**H2BC18 (Histone H2B type 2-F), Homo sapiens**

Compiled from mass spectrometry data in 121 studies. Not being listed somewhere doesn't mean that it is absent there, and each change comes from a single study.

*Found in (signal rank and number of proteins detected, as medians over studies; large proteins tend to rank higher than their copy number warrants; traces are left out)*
myotubes	no. 1 of 4800 (1 study)
endothelial cells	no. 1 of 1000 (1 study)
skin tumor	no. 1 of 530 (1 study)
SK-MEL-28 cells	no. 4 of 3100 (1 study)
DKFZ-BT66 cells	no. 6 of 5700 (1 study)
DKFZ-BT40 cells	no. 6 of 5600 (1 study)
SEM cells	no. 8 of 8100 (1 study)
EBC-1 cells	no. 8 of 7100 (1 study)
iPSC-derived astrocytes (Homo sapiens with JC polyomavirus)	no. 9 of 7600 (1 study)
rectal cancer	no. 7 of 4000 (1 study)
pancreatic cancer cells	no. 8 of 4000 (1 study)
blood neutrophils	no. 9 of 4500 (3 studies, 8 to 41)
neutrophils	no. 7 of 2700 (2 studies, 3 to 11)
HaCaT cells (Homo sapiens with Human alphaherpesvirus 1)	no. 16 of 5800 (1 study)
Burkitt lymphoma tumor	no. 15 of 4900 (1 study)
MCF7-TR cells	no. 8 of 1300 (1 study)
interventricular septum	no. 25 of 5400 (1 study)
Huh7 cells (Homo sapiens with MERS coronavirus)	no. 29 of 6900 (1 study)
HFFF-TERT fibroblasts (Homo sapiens with human cytomegalovirus)	no. 27 of 5800 (1 study)
iPSC-derived cardiomyocytes	no. 31 of 6200 (3 studies, 3 to 240)
neuroblastoma cells	no. 14 of 800 (1 study)
UM-UC-3 cells	no. 37 of 5200 (1 study)
stem cell-derived cardiomyocyte aggregates	no. 34 of 4000 (1 study)
exocrine pancreas parenchyma	no. 31 of 2500 (1 study)
OECM-1 cells	no. 54 of 6700 (1 study)
gingival crevicular fluid	no. 21 of 880 (1 study)
patient-derived tumoroids	no. 61 of 6600 (1 study)
fibroblasts (Homo sapiens with Murine respirovirus)	no. 73 of 7300 (1 study)
dental plaque (microbial community with Homo sapiens)	no. 51 of 2500 (1 study)
HFFF-TERT fibroblasts (Homo sapiens with Vaccinia virus)	no. 92 of 6900 (2 studies, 70 to 120)
C-33 A cells	no. 41 of 1400 (1 study)
ovarian carcinoma	no. 75 of 4400 (1 study)
HFFF-TERT fibroblasts	no. 95 of 6900 (2 studies, 78 to 110)
fibroblasts (Homo sapiens with Human betaherpesvirus 5)	no. 100 of 6900 (1 study)
fibroblasts	no. 110 of 7000 (2 studies, 73 to 150)
sonicate fluid	no. 76 of 2700 (1 study)
fibroblasts (Homo sapiens with human cytomegalovirus)	no. 120 of 6600 (1 study)
THP-1 macrophages	no. 100 of 4800 (4 studies, 2 to 320)
HFFF-TERT fibroblasts (Homo sapiens with Human betaherpesvirus 5)	no. 130 of 7000 (2 studies, 53 to 210)
pleura	no. 120 of 5500 (1 study)
Hs 578T cells	no. 130 of 5500 (1 study)
CHLA-266 cells	no. 96 of 2700 (1 study)
tumor pericytes	no. 140 of 5600 (1 study)
SiHa cells	no. 85 of 1400 (1 study)
BT-549 cells	no. 180 of 6100 (2 studies, 130 to 230)
pancreatic duct-like organoids	no. 160 of 4200 (1 study)
BT12 cells	no. 140 of 2400 (1 study)
THP-1 macrophages (Homo sapiens with Vaccinia virus)	no. 240 of 7200 (1 study)
T-ALL cells	no. 280 of 7500 (1 study)
pancreatic stellate cells	no. 250 of 4200 (1 study)
pancreatic stroma	no. 180 of 2000 (1 study)
N/TERT-1 keratinocytes	no. 380 of 6900 (1 study)
ovarian clear cell carcinoma cells	no. 410 of 6100 (1 study)
ocular surface	no. 240 of 1600 (1 study)
vertebral bone	no. 120 of 360 (1 study)
Ewing sarcoma xenograft tumors (Homo sapiens with Mus musculus)	no. 500 of 5600 (1 study)
synovial fibroblasts	no. 390 of 2200 (1 study)
HEK293T cells (Homo sapiens with Human immunodeficiency virus 1)	no. 260 of 800 (1 study)
hair shaft	no. 220 of 440 (1 study)
liver spheroids	no. 430 of 1500 (1 study)
HEK293T cells (Homo sapiens with Human immunodeficiency virus 2)	no. 370 of 820 (1 study)
WM-266-4 cells	no. 720 of 2500 (1 study)
mesangial cells	no. 1400 of 6800 (1 study)
nasal mucosa	no. 1100 of 4000 (1 study)
HSC-6 cells	no. 1000 of 3200 (1 study)
colorectal cancer organoids	no. 1600 of 6200 (1 study)
iPSC-derived cortical neurons	no. 1400 of 4600 (1 study)
KBM-7 cells	no. 1900 of 7500 (1 study)
VL-17A cells	no. 1900 of 6100 (1 study)
Calu-3 cells (Homo sapiens with Severe acute respiratory syndrome coronavirus 2)	no. 2200 of 7400 (1 study)
GSC456 glioblastoma stem cells	no. 2300 of 7000 (1 study)
Caco-2 cells	no. 2200 of 5700 (2 studies, 30 to 4300)
blood platelets	no. 1900 of 4100 (1 study)
melanoma	no. 2700 of 7300 (1 study)
1BR3-hTERT cells	no. 2700 of 7400 (1 study)
mitral valve	no. 1800 of 3000 (1 study)
SGBS preadipocytes	no. 1700 of 2600 (1 study)
brainstem organoids	no. 1900 of 3000 (1 study)
lung	no. 2900 of 5900 (2 studies, 16 to 5700)
MDA-MB-231 cells	no. 3300 of 7600 (2 studies, 93 to 6600)
hippocampus	no. 2500 of 4200 (1 study)
SCC-25 cells	no. 2200 of 3300 (1 study)
honeycomb cyst airway	no. 2500 of 3500 (1 study)
cortical organoids	no. 2900 of 4800 (1 study)
THP-1 cells	no. 3700 of 7100 (1 study)

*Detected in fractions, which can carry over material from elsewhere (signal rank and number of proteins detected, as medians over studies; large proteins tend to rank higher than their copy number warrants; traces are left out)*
Jurkat cells, extracellular vesicles	no. 2 of 1600 (1 study)
fibroblasts, nucleus (Homo sapiens with Murine respirovirus)	no. 12 of 6600 (1 study)
fibroblasts, nucleus	no. 12 of 6600 (1 study)
LNCaP cells, extracellular vesicles	no. 10 of 3800 (1 study)
kidney tubulointerstitium, extracellular matrix-enriched fraction	no. 7 of 1500 (1 study)
HEK293 cells, chromatin	no. 14 of 4500 (1 study)
kidney tubulointerstitium, cellular fraction	no. 10 of 2000 (1 study)
T24 cells, extracellular matrix	no. 14 of 880 (1 study)
coronary artery endothelial cells, nucleus	no. 22 of 1200 (1 study)
HCT116 cells, mitochondria	no. 23 of 1000 (1 study)
U-87 MG cells, extracellular vesicles	no. 12 of 210 (1 study)
PC-3 cells, extracellular vesicles	no. 53 of 3600 (1 study)
glomerulus, cellular fraction	no. 49 of 2300 (1 study)
CD14+ monocytes, cell surface	no. 26 of 500 (1 study)
CD4+ T cells, cell surface	no. 26 of 420 (1 study)
UM-UC-3 cells, extracellular matrix	no. 49 of 650 (1 study)
adipocytes, mitochondria	no. 93 of 2000 (1 study)
neutrophils, neutrophil extracellular traps	no. 53 of 640 (1 study)
fibroblasts, organelles	no. 200 of 6700 (1 study)
kidney organoids, cellular fraction	no. 160 of 4100 (1 study)
Expi293F cells, extracellular vesicles	no. 170 of 2900 (1 study)
A549 cells, cytosol	no. 60 of 210 (1 study)
J82 cells, extracellular matrix	no. 89 of 430 (1 study)
B cells, cell surface (Homo sapiens with Human gammaherpesvirus 4)	no. 92 of 410 (1 study)
dental pulp stem cells, culture medium	no. 230 of 2300 (1 study)
Ewing sarcoma xenograft tumors, plasma membrane (Homo sapiens with Mus musculus)	no. 250 of 1800 (1 study)
HBEC34-KT cells, culture medium	no. 420 of 5000 (1 study)
cingulate gyrus, sarkosyl-insoluble fraction	no. 210 of 1100 (1 study)
MOLM-13 cells, mitochondria	no. 300 of 2100 (1 study)
adipose-derived mesenchymal stromal cells, culture medium	no. 220 of 880 (1 study)
white matter, extracellular vesicles	no. 470 of 3500 (1 study)
HAP1 cells, nucleus	no. 460 of 2400 (1 study)
JEG-3 cells, extracellular vesicles	no. 390 of 1600 (1 study)
HF-TERT fibroblasts, cell surface (Homo sapiens with human cytomegalovirus)	no. 460 of 1700 (1 study)
bone marrow mesenchymal stromal cells, culture medium	no. 520 of 1900 (1 study)
stem cells from human exfoliated deciduous teeth, culture medium	no. 570 of 2100 (1 study)
HEK293 cells, culture medium	no. 730 of 2500 (1 study)
retina, RIPA buffer extract	no. 1000 of 4600 (1 study)
retina, lysis buffer extract	no. 1200 of 4400 (1 study)
lung cancer cell lines, culture medium	no. 1200 of 4100 (1 study)
hippocampus, RIPA buffer extract	no. 1200 of 4200 (1 study)

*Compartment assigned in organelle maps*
chromatin	CFBE41o- cells, A549 cells

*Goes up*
gemcitabine plus JNK-IN-8 vs gemcitabine alone — human A375 melanoma cells — 1.8× (n=3)
vemurafenib (24 h) vs untreated — human A375 melanoma cells — 1.5× (n=3)
AAV5 triple transfection (72 h) vs mock transfection — human FreeStyle 293-F (HEK293) suspension cells — 1.9× (n=3)
lymphocyte-rich hepatocellular carcinoma vs adjacent normal tissue — formalin-fixed paraffin-embedded liver tissue from patients with hepatocellular carcinoma — 1.6× (n=13)
formalin-fixed paraffin-embedded vs fresh frozen preservation — WHO grade I meningioma tumour tissue from patients — 2.8× (n=8)
wild-type COX4I1 cDNA vs empty vector — mitochondria isolated from COX4I1-knockout human MOLM-13 leukemia cells — 1.3× (n=3)
periprosthetic joint infection vs non-infectious arthroplasty failure — sonicate fluid from arthroplasty components removed at revision surgery from people — 2.1× (n=24)
sham-irradiated cultures at 7 days vs 1 day — 3D aggregates of human embryonic stem cell-derived cardiomyocytes (H9 line), 60 days old — 2.9× (n=5)
SW620 vs SW480 cells — human SW620 colorectal adenocarcinoma cells vs human SW480 colorectal adenocarcinoma cells — 1.5× (n=3)
MVA infection (12 h) vs mock-infected (12 h) — PMA-differentiated human THP-1 macrophages — 1.6× (n=2)
MVA infection with cytosine arabinoside (12 h) vs mock-infected (12 h) — PMA-differentiated human THP-1 macrophages — 1.5× (n=2)

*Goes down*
gemcitabine (20 nM, 24 h) vs untreated — human A375 melanoma cells — 2.3× (n=3)
EBV infection (2 days) vs uninfected — primary B cells isolated from human peripheral blood and cultured — 1.4× (n=3)
EBV infection (4 days) vs uninfected — primary B cells isolated from human peripheral blood and cultured — 3.6× (n=3)
EBV infection (7 days) vs uninfected — primary B cells isolated from human peripheral blood and cultured — 3.7× (n=3)
EBV infection (14 days) vs uninfected — primary B cells isolated from human peripheral blood and cultured — 3.6× (n=3)
EBV infection (28 days) vs uninfected — primary B cells isolated from human peripheral blood and cultured — 3.2× (n=3)
day 60 vs day 5 of maturation, cTnC D65A mutant — human iPSC-derived cardiomyocytes — 2.5× (n=3)
palbociclib (7 days) vs DMSO, in serum-containing medium — human MDA-MB-231 breast cancer cells — 2.6× (n=2)
palbociclib (7 days) vs DMSO, serum-free medium for the last 24 h — human MDA-MB-231 breast cancer cells — 2.5× (n=3)
IGF1 supplementation vs none, day 3 of differentiation — primary human myotubes differentiated in culture from skeletal muscle myoblasts in serum-free medium — 1.5× (n=4)
IGF1 supplementation vs none, day 5 of differentiation — primary human myotubes differentiated in culture from skeletal muscle myoblasts in serum-free medium — 1.8× (n=4)
IGF1 supplementation vs none, day 7 of differentiation — primary human myotubes differentiated in culture from skeletal muscle myoblasts in serum-free medium — 1.9× (n=4)
IGF1 supplementation vs none, day 8 of differentiation — primary human myotubes differentiated in culture from skeletal muscle myoblasts in serum-free medium — 1.8× (n=4); this study has 3 more such comparisons
day 18 vs day 0 of neuronal induction, 2D culture — human ReNcell neural stem cells differentiated into neurons — 1.5× (n=2)
2 days after wounding vs 1 day after wounding — full-thickness skin biopsies from leg wounds of healthy older adults — 1.6× (n=14)
7 days after wounding vs 1 day after wounding — full-thickness skin biopsies from leg wounds of healthy older adults — 1.7× (n=14)

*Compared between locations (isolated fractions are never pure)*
SCC-25 cells vs HSC-6 cells — Homo sapiens — 4.1× lower (n=3)

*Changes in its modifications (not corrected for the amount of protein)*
K21 acetylation (Q5QNW6): MS-275 (3 µM, 24 h) vs untreated — human HAP1 cells — 1.9× higher (n=3)